Leucine rich repeat containing 17 (LRRC17), Sus scrofa

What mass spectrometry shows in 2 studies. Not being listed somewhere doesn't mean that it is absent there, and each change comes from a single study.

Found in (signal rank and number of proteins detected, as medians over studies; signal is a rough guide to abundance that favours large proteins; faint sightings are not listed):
• breast — no. 1000 of 2200 (1 study)
• artery — no. 1200 of 2100 (1 study)
• endometrium — no. 3200 of 5100 (1 study)

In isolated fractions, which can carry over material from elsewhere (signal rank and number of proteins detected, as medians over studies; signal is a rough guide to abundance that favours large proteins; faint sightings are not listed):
• breast, decellularized extracellular matrix — no. 340 of 1300 (1 study)